YES1, Tyrosine-protein kinase in Macaca fascicularis

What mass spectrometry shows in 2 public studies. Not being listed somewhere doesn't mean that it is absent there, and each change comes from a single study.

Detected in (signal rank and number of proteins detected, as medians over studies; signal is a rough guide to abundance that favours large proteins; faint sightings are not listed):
liver	no. 1700 of 4300 (1 study)
spinal cord	no. 2500 of 5200 (1 study)
cerebral cortex	no. 3500 of 5300 (1 study)